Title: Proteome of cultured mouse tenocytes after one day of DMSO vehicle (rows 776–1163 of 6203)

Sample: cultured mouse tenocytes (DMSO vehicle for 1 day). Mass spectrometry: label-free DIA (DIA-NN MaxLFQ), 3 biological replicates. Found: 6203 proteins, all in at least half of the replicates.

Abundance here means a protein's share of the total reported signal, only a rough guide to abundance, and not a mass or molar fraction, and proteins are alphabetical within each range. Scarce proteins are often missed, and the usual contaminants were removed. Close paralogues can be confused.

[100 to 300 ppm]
- Acetoacetyl-CoA synthetase (Aacs)
- ATP-binding cassette sub-family F member 1 (Abcf1)
- ATP-binding cassette sub-family F member 2 (Abcf2)
- Abl interactor 1 (Abi1)
- 3-ketoacyl-CoA thiolase, mitochondrial (Acaa2)
- Complex I assembly factor ACAD9, mitochondrial (Acad9)
- Medium-chain specific acyl-CoA dehydrogenase, mitochondrial (Acadm)
- Short/branched chain specific acyl-CoA dehydrogenase, mitochondrial (Acadsb)
- Very long-chain specific acyl-CoA dehydrogenase, mitochondrial (Acadvl)
- Low molecular weight phosphotyrosine protein phosphatase (Acp1)
- Adenylosuccinate synthetase isozyme 2 (Adss2)
- S-adenosylhomocysteine hydrolase-like protein 1 (Ahcyl1)
- Activator of 90 kDa heat shock protein ATPase homolog 1 (Ahsa1)
- Apoptosis-inducing factor 1, mitochondrial (Aifm1)
- Aminoacyl tRNA synthase complex-interacting multifunctional protein 1 (Aimp1)
- Aldose reductase-related protein 2 (Akr1b8)
- Mitochondrial 10-formyltetrahydrofolate dehydrogenase (Aldh1l2)
- Alpha-aminoadipic semialdehyde dehydrogenase (Aldh7a1)
- 4-trimethylaminobutyraldehyde dehydrogenase (Aldh9a1)
- THO complex subunit 4 (Alyref)
- Ankyrin repeat domain-containing protein 13A (Ankrd13a)
- AP-2 complex subunit alpha-1 (Ap2a1)
- AP-3 complex subunit beta-1 (Ap3b1)
- Amyloid beta A4 precursor protein-binding family B member 1-interacting protein (Apbb1ip)
- ADP-ribosylation factor 6 (Arf6)
- ADP-ribosylation factor-like protein 3 (Arl3)
- ADP-ribosylation factor-like protein 8A (Arl8a)
- ADP-ribosylation factor-like protein 8B (Arl8b)
- Aspartyl/asparaginyl beta-hydroxylase (Asph)
- Outer mitochondrial transmembrane helix translocase (Atad1)
- Sodium/potassium-transporting ATPase subunit beta-1 (Atp1b1)
- ATP synthase F(1) complex subunit epsilon, mitochondrial (Atp5f1e)
- V-type proton ATPase subunit d 1 (Atp6v0d1)
- V-type proton ATPase subunit B, brain isoform (Atp6v1b2)
- V-type proton ATPase subunit H (Atp6v1h)
- Ataxin-10 (Atxn10)
- BAR/IMD domain-containing adapter protein 2 (Baiap2)
- Apoptosis regulator BAX (Bax)
- Branched-chain-amino-acid aminotransferase, cytosolic (Bcat1)
- Bcl-2-associated transcription factor 1 (Bclaf1)
- Myc box-dependent-interacting protein 1 (Bin1)
- Biliverdin reductase A (Blvra)
- BRO1 domain-containing protein BROX (Brox)
- Mitotic checkpoint protein BUB3 (Bub3)
- eIF5-mimic protein 1 (Bzw2)
- Complement component 1 Q subcomponent-binding protein, mitochondrial (C1qbp)
- Calcium-binding protein 39 (Cab39)
- Multifunctional protein CAD (Cad)
- Calcium/calmodulin-dependent protein kinase type II subunit gamma (Camk2g)
- Caspase-3 (Casp3)
- Carbonyl reductase [NADPH] 1 (Cbr1)
- Chromobox protein homolog 5 (Cbx5)
- Hematopoietic progenitor cell antigen CD34 (Cd34)
- Complement factor B (Cfb)
- MICOS complex subunit Mic19 (Chchd3)
- Chromodomain-helicase-DNA-binding protein 4 (Chd4)
- Charged multivesicular body protein 4b (Chmp4b)
- Clathrin interactor 1 (Clint1)
- Putative lipid scramblase CLPTM1 (Clptm1)
- Cytosolic non-specific dipeptidase (Cndp2)
- Calponin-1 (Cnn1)
- Collagen alpha-1(III) chain (Col3a1)
- Collagen alpha-1(VI) chain (Col6a1)
- Collectin-12 (Colec12)
- Procollagen galactosyltransferase 1 (Colgalt1)
- Cartilage oligomeric matrix protein (Comp)
- Catechol O-methyltransferase (Comt)
- COP9 signalosome complex subunit 2 (Cops2)
- Coatomer subunit zeta-1 (Copz1)
- Cytochrome c oxidase subunit 5B, mitochondrial (Cox5b)
- Cleavage and polyadenylation specificity factor subunit 6 (Cpsf6)
- Protein disulfide isomerase Creld2 (Creld2)
- Cartilage-associated protein (Crtap)
- Cysteine and glycine-rich protein 3 (Csrp3)
- C-terminal-binding protein 1 (Ctbp1)
- Catenin delta-1 (Ctnnd1)
- Cytoplasmic FMR1-interacting protein 1 (Cyfip1)
- Cytochrome P450 20A1 (Cyp20a1)
- Dolichyl-diphosphooligosaccharide--protein glycosyltransferase subunit DAD1 (Dad1)
- Drebrin (Dbn1)
- Drebrin-like protein (Dbnl)
- Probable ATP-dependent RNA helicase DDX17 (Ddx17)
- ATP-dependent RNA helicase DDX19A (Ddx19a)
- ATP-dependent RNA helicase DDX24 (Ddx24)
- ATP-dependent RNA helicase DDX39A (Ddx39a)
- Density-regulated protein (Denr)
- Dehydrogenase/reductase SDR family member 1 (Dhrs1)
- ATP-dependent RNA helicase DHX15 (Dhx15)
- DnaJ homolog subfamily C member 3 (Dnajc3)
- DnaJ homolog subfamily C member 8 (Dnajc8)
- Dynamin-1-like protein (Dnm1l)
- Dynamin-2 (Dnm2)
- DNA (cytosine-5)-methyltransferase 1 (Dnmt1)
- Deoxynucleotidyltransferase terminal-interacting protein 2 (Dnttip2)
- Developmentally-regulated GTP-binding protein 1 (Drg1)
- Cytoplasmic dynein 1 light intermediate chain 1 (Dync1li1)
- Cytoplasmic dynein 1 light intermediate chain 2 (Dync1li2)
- Enoyl-CoA hydratase, mitochondrial (Echs1)
- Extracellular matrix protein 1 (Ecm1)
- Endothelial differentiation-related factor 1 (Edf1)
- 116 kDa U5 small nuclear ribonucleoprotein component (Eftud2)
- EH domain-containing protein 2 (Ehd2)
- Eukaryotic translation initiation factor 2A (Eif2a)
- Eukaryotic initiation factor 4A-II (Eif4a2)
- Eukaryotic initiation factor 4A-III (Eif4a3)
- Eukaryotic translation initiation factor 5B (Eif5b)
- Elongin-B (Elob)
- Embigin (Emb)
- ER membrane protein complex subunit 3 (Emc3)
- Erlin-2 (Erlin2)
- Extended synaptotagmin-2 (Esyt2)
- RNA-binding protein EWS (Ewsr1)
- Junctional adhesion molecule A (F11r)
- Constitutive coactivator of PPAR-gamma-like protein 1 (FAM120A)
- Protein FAM162A (Fam162a)
- Protein FAM98B (Fam98b)
- FERM, ARHGEF and pleckstrin domain-containing protein 1 (Farp1)
- Phenylalanine--tRNA ligase alpha subunit (Farsa)
- Fumarate hydratase, mitochondrial (Fh)
- Peptidyl-prolyl cis-trans isomerase FKBP11 (Fkbp11)
- Peptidyl-prolyl cis-trans isomerase FKBP1A (Fkbp1a)
- Peptidyl-prolyl cis-trans isomerase FKBP2 (Fkbp2)
- Protein flightless-1 homolog (Flii)
- RNA-binding protein FXR1 (Fxr1)
- Ras GTPase-activating protein-binding protein 2 (G3bp2)
- Glutamate--cysteine ligase regulatory subunit (Gclm)
- Stalled ribosome sensor GCN1 (Gcn1)
- Glial fibrillary acidic protein (Gfap)
- Glutamine--fructose-6-phosphate aminotransferase [isomerizing] 1 (Gfpt1)
- Glycoprotein integral membrane protein 1 (Ginm1)
- Golgi-associated plant pathogenesis-related protein 1 (Glipr2)
- Glia maturation factor beta (Gmfb)
- Mannose-1-phosphate guanylyltransferase catalytic subunit beta (Gmppb)
- GMP synthase [glutamine-hydrolyzing] (Gmps)
- Guanine nucleotide-binding protein G(s) subunit alpha isoforms short (Gnas)
- Glucosamine-6-phosphate deaminase 1 (Gnpda1)
- Aspartate aminotransferase, cytoplasmic (Got1)
- Glypican-4 (Gpc4)
- Glycerol-3-phosphate dehydrogenase, mitochondrial (Gpd2)
- Probable glutathione peroxidase 8 (Gpx8)
- Growth factor receptor-bound protein 10 (Grb10)
- GrpE protein homolog 1, mitochondrial (Grpel1)
- Glycogen synthase kinase-3 beta (Gsk3b)
- Glutathione synthetase (Gss)
- Glutathione S-transferase P 1 (Gstp1)
- GDH/6PGL endoplasmic bifunctional protein (H6pd)
- Histone deacetylase 1 (Hdac1)
- Hepatoma-derived growth factor-related protein 2 (Hdgfl2)
- Hexokinase-2 (Hk2)
- High mobility group protein HMGI-C (Hmga2)
- Hydroxymethylglutaryl-CoA synthase, cytoplasmic (Hmgcs1)
- Non-histone chromosomal protein HMG-17 (Hmgn2)
- Heterogeneous nuclear ribonucleoprotein A0 (Hnrnpa0)
- Heterogeneous nuclear ribonucleoprotein D-like (Hnrnpdl)
- Heterogeneous nuclear ribonucleoprotein U-like protein 1 (Hnrnpul1)
- Heterochromatin protein 1-binding protein 3 (Hp1bp3)
- 3-hydroxyacyl-CoA dehydrogenase type-2 (Hsd17b10)
- Isocitrate dehydrogenase [NAD] subunit alpha, mitochondrial (Idh3a)
- Isocitrate dehydrogenase [NAD] subunit gamma 1, mitochondrial (Idh3g)
- Interferon-activable protein 211 (Ifi211)
- Insulin-like growth factor 2 mRNA-binding protein 2 (Igf2bp2)
- Cation-independent mannose-6-phosphate receptor (Igf2r)
- Inhibitor of nuclear factor kappa-B kinase-interacting protein (Ikbip)
- Interleukin enhancer-binding factor 3 (Ilf3)
- U3 small nucleolar ribonucleoprotein protein IMP4 (Imp4)
- Inverted formin-2 (Inf2)
- Importin-4 (Ipo4)
- Importin-7 (Ipo7)
- Integrin alpha-3 (Itga3)
- Kinesin-like protein KIF2A (Kif2a)
- Kinesin light chain 1 (Klc1)
- Kinesin light chain 2 (Klc2)
- Importin subunit alpha-1 (Kpna2)
- Importin subunit alpha-4 (Kpna3)
- Importin subunit alpha-3 (Kpna4)
- Laminin subunit beta-1 (Lamb1)
- Ragulator complex protein LAMTOR1 (Lamtor1)
- La-related protein 1 (Larp1)
- Delta(14)-sterol reductase LBR (Lbr)
- L-lactate dehydrogenase B chain (Ldhb)
- LIM and senescent cell antigen-like-containing domain protein 1 (Lims1)
- Alpha-2-macroglobulin receptor-associated protein (Lrpap1)
- Leucine-rich PPR motif-containing protein, mitochondrial (Lrpprc)
- Latexin (Lxn)
- Cation-dependent mannose-6-phosphate receptor (M6pr)
- Dual specificity mitogen-activated protein kinase kinase 1 (Map2k1)
- Mitogen-activated protein kinase 3 (Mapk3)
- Methionine--tRNA ligase, cytoplasmic (Mars1)
- S-adenosylmethionine synthase isoform type-2 (Mat2a)
- DNA replication licensing factor MCM2 (Mcm2)
- DNA replication licensing factor MCM3 (Mcm3)
- DNA replication licensing factor MCM6 (Mcm6)
- Protein MEMO1 (Memo1)
- LRP chaperone MESD (Mesd)
- Lactadherin (Mfge8)
- Adenylyltransferase and sulfurtransferase MOCS3 (Mocs3)
- Methylthioribose-1-phosphate isomerase (Mri1)
- mRNA turnover protein 4 homolog (Mrto4)
- Metastasis-associated protein MTA2 (Mta2)
- Mitochondrial carrier homolog 2 (Mtch2)
- Monofunctional C1-tetrahydrofolate synthase, mitochondrial (Mthfd1l)
- Myosin-11 (Myh11)
- Unconventional myosin-Ie (Myo1e)
- N-alpha-acetyltransferase 15, NatA auxiliary subunit (Naa15)
- N-alpha-acetyltransferase 50 (Naa50)
- Nuclear autoantigenic sperm protein (Nasp)
- Nck-associated protein 1 (Nckap1)
- BOS complex subunit NCLN (Ncln)
- NADH-ubiquinone oxidoreductase 75 kDa subunit, mitochondrial (Ndufs1)
- Nuclear factor 1 X-type (Nfix)
- Protein Niban 1 (Niban1)
- NAD(P) transhydrogenase, mitochondrial (Nnt)
- Nucleolar and coiled-body phosphoprotein 1 (Nolc1)
- BOS complex subunit NOMO1 (Nomo1)
- Nucleolar protein 56 (Nop56)
- NPC intracellular cholesterol transporter 2 (Npc2)
- Puromycin-sensitive aminopeptidase (Npepps)
- Nuclear protein localization protein 4 homolog (Nploc4)
- Neuropilin-2 (Nrp2)
- Vesicle-fusing ATPase (Nsf)
- NSFL1 cofactor p47 (Nsfl1c)
- RNA cytosine C(5)-methyltransferase NSUN2 (Nsun2)
- Nuclear ubiquitous casein and cyclin-dependent kinase substrate 1 (Nucks1)
- Nuclear pore complex protein Nup93 (Nup93)
- Opioid growth factor receptor (Ogfr)
- Ubiquitin thioesterase OTUB1 (Otub1)
- Prolyl 3-hydroxylase 3 (P3h3)
- PALM2-AKAP2 fusion protein (Pakap)
- Parkinson disease protein 7 homolog (Park7)
- Protein mono-ADP-ribosyltransferase PARP3 (Parp3)
- Alpha-parvin (Parva)
- PEST proteolytic signal-containing nuclear protein (Pcnp)
- Programmed cell death protein 10 (Pdcd10)
- Platelet-derived growth factor receptor beta (Pdgfrb)
- Protein disulfide-isomerase A5 (Pdia5)
- Pyridoxal-dependent decarboxylase domain-containing protein 1 (Pdxdc1)
- Xaa-Pro dipeptidase (Pepd)
- ATP-dependent 6-phosphofructokinase, liver type (Pfkl)
- Phosphopentomutase (Pgm2)
- Phosphatidylinositol-binding clathrin assembly protein (Picalm)
- Phosphatidylinositol transfer protein alpha isoform (Pitpna)
- Phosphatidylinositol transfer protein beta isoform (Pitpnb)
- Presequence protease, mitochondrial (Pitrm1)
- Phospholipase A-2-activating protein (Plaa)
- 5'-3' exonuclease PLD3 (Pld3)
- Procollagen-lysine,2-oxoglutarate 5-dioxygenase 1 (Plod1)
- Phosphomannomutase 2 (Pmm2)
- NADPH--cytochrome P450 reductase (Por)
- Inorganic pyrophosphatase (Ppa1)
- Protein phosphatase 1F (Ppm1f)
- Serine/threonine-protein phosphatase PP1-beta catalytic subunit (Ppp1cb)
- Serine/threonine-protein phosphatase PP1-gamma catalytic subunit (Ppp1cc)
- Serine/threonine-protein phosphatase 2A 55 kDa regulatory subunit B alpha isoform (Ppp2r2a)
- Protein phosphatase 3 catalytic subunit alpha (Ppp3ca)
- Polyglutamine-binding protein 1 (Pqbp1)
- Peroxiredoxin-4 (Prdx4)
- Peroxiredoxin-5, mitochondrial (Prdx5)
- cAMP-dependent protein kinase catalytic subunit beta (Prkacb)
- cAMP-dependent protein kinase type II-beta regulatory subunit (Prkar2b)
- Protein arginine N-methyltransferase 5 (Prmt5)
- Pre-mRNA-processing-splicing factor 8 (Prpf8)
- Prosaposin (Psap)
- 26S proteasome regulatory subunit 6B (Psmc4)
- 26S proteasome non-ATPase regulatory subunit 14 (Psmd14)
- 26S proteasome non-ATPase regulatory subunit 8 (Psmd8)
- Proteasome activator complex subunit 3 (Psme3)
- Prostaglandin E synthase (Ptges)
- Prostaglandin reductase 1 (Ptgr1)
- Inactive tyrosine-protein kinase 7 (Ptk7)
- Pituitary tumor-transforming gene 1 protein-interacting protein (Pttg1ip)
- Poly(U)-binding-splicing factor PUF60 (Puf60)
- Transcriptional activator protein Pur-alpha (Pura)
- Transcriptional regulator protein Pur-beta (Purb)
- Glycogen phosphorylase, brain form (Pygb)
- Glutamine--tRNA ligase (Qars1)
- Dihydropteridine reductase (Qdpr)
- Ras-related protein Rab-21 (Rab21)
- Ras-related protein Rab-3D (Rab3d)
- Ras-related protein Rab-8A (Rab8a)
- Ras-related protein Ral-B (Ralb)
- Ran-binding protein 3 (Ranbp3)
- Ras-related protein Rap-2c (Rap2c)
- RNA-binding protein 14 (Rbm14)
- Regulator of chromosome condensation (Rcc1)
- Protein RCC2 (Rcc2)
- Receptor expression-enhancing protein 5 (Reep5)
- Receptor-interacting serine/threonine-protein kinase 3 (Ripk3)
- Rho-associated protein kinase 2 (Rock2)
- Ribosomal protein eL22-like 1 (Rpl22l1)
- Large ribosomal subunit protein eL32 (Rpl32)
- Large ribosomal subunit protein eL36 (Rpl36)
- Small ribosomal subunit protein eS21 (Rps21)
- Ras-related GTP-binding protein C (Rragc)
- Ribosome maturation protein SBDS (Sbds)
- Sec1 family domain-containing protein 1 (Scfd1)
- Retinoid-inducible serine carboxypeptidase (Scpep1)
- Succinate dehydrogenase [ubiquinone] iron-sulfur subunit, mitochondrial (Sdhb)
- SEC23-interacting protein (Sec23ip)
- Protein transport protein Sec61 subunit beta (Sec61b)
- Translocation protein SEC62 (Sec62)
- Translocation protein SEC63 homolog (Sec63)
- Plasminogen activator inhibitor 1 (Serpine1)
- Pigment epithelium-derived factor (Serpinf1)
- Splicing factor 3B subunit 1 (Sf3b1)
- Splicing factor 3B subunit 3 (Sf3b3)
- Sphingosine-1-phosphate lyase 1 (Sgpl1)
- SH3 domain-binding glutamic acid-rich-like protein 3 (Sh3bgrl3)
- Endophilin-A2 (Sh3gl1)
- Superkiller complex protein 8 (Skic8)
- Monocarboxylate transporter 4 (Slc16a3)
- Tricarboxylate transport protein, mitochondrial (Slc25a1)
- Mitochondrial 2-oxoglutarate/malate carrier protein (Slc25a11)
- Solute carrier family 2, facilitated glucose transporter member 1 (Slc2a1)
- Choline transporter-like protein 2 (Slc44a2)
- U5 small nuclear ribonucleoprotein 200 kDa helicase (Snrnp200)
- U1 small nuclear ribonucleoprotein 70 kDa (Snrnp70)
- U1 small nuclear ribonucleoprotein A (Snrpa)
- U2 small nuclear ribonucleoprotein A' (Snrpa1)
- Small nuclear ribonucleoprotein-associated protein B (Snrpb)
- U2 small nuclear ribonucleoprotein B'' (Snrpb2)
- Small nuclear ribonucleoprotein Sm D1 (Snrpd1)
- Sorting nexin-4 (Snx4)
- Sorting nexin-6 (Snx6)
- Superoxide dismutase [Cu-Zn] (Sod1)
- Signal peptidase complex subunit 2 (Spcs2)
- Signal peptidase complex subunit 3 (Spcs3)
- Signal recognition particle 14 kDa protein (Srp14)
- Signal recognition particle subunit SRP54 (Srp54)
- Signal recognition particle subunit SRP68 (Srp68)
- Signal recognition particle receptor subunit beta (Srprb)
- Translocon-associated protein subunit gamma (Ssr3)
- FACT complex subunit SSRP1 (Ssrp1)
- Signal transducer and activator of transcription 3 (Stat3)
- Serine/threonine-protein kinase 24 (Stk24)
- Syntaxin-12 (Stx12)
- Succinate--CoA ligase [ADP/GDP-forming] subunit alpha, mitochondrial (Suclg1)
- Protein SGT1 homolog (Sugt1)
- FACT complex subunit SPT16 (Supt16h)
- Surfeit locus protein 4 (Surf4)
- Switch-associated protein 70 (Swap70)
- Synaptophysin-like protein 1 (Sypl1)
- Tubulin-folding cofactor B (Tbcb)
- Transcription elongation factor A protein 1 (Tcea1)
- Tudor domain-containing protein 3 (Tdrd3)
- Transforming growth factor beta receptor type 3 (Tgfbr3)
- Thrombomodulin (Thbd)
- TIP41-like protein (Tiprl)
- Tight junction protein 1 (Tjp1)
- Transmembrane 9 superfamily member 3 (Tm9sf3)
- Calcium load-activated calcium channel (Tmco1)
- Transmembrane emp24 domain-containing protein 4 (Tmed4)
- Transmembrane protein 106B (Tmem106b)
- Thymosin beta-4 (Tmsb4x)
- Thioredoxin-related transmembrane protein 1 (Tmx1)
- Protein disulfide-isomerase TMX3 (Tmx3)
- Transportin-1 (Tnpo1)
- Tensin-3 (Tns3)
- Mitochondrial import receptor subunit TOM70 (Tomm70)
- DNA topoisomerase 2-beta (Top2b)
- Tumor protein D54 (Tpd52l2)
- Tripartite motif-containing protein 16 (Trim16)
- Tetraspanin-6 (Tspan6)
- Tubulin beta-2B chain (Tubb2b)
- UDP-N-acetylhexosamine pyrophosphorylase-like protein 1 (Uap1l1)
- SUMO-activating enzyme subunit 2 (Uba2)
- Ubiquitin-associated domain-containing protein 2 (Ubac2)
- Ubiquitin-associated protein 2-like (Ubap2l)
- Ubiquitin-conjugating enzyme E2 H (Ube2h)
- Ubiquitin-conjugating enzyme E2 N (Ube2n)
- Ubiquitin domain-containing protein UBFD1 (Ubfd1)
- Uridine 5'-monophosphate synthase (Umps)
- Regulator of nonsense transcripts 1 (Upf1)
- Cytochrome b-c1 complex subunit 1, mitochondrial (Uqcrc1)
- Cytochrome b-c1 complex subunit 2, mitochondrial (Uqcrc2)
- Cytochrome b-c1 complex subunit Rieske, mitochondrial (Uqcrfs1)
- Ubiquitin carboxyl-terminal hydrolase 9X (Usp9x)
- Vasodilator-stimulated phosphoprotein (Vasp)
- Versican core protein (Vcan)
- Vacuolar protein sorting-associated protein 26A (Vps26a)
- Vacuolar protein sorting-associated protein 29 (Vps29)
- Vacuolar protein sorting-associated protein 33B (Vps33b)
- von Willebrand factor A domain-containing protein 5A (Vwa5a)
- Xaa-Pro aminopeptidase 1 (Xpnpep1)
- Exportin-1 (Xpo1)
- Tyrosine-protein kinase Yes (Yes1)
- Synaptobrevin homolog YKT6 (Ykt6)
- YTH domain-containing family protein 3 (Ythdf3)
- Zinc finger CCCH domain-containing protein 15 (Zc3h15)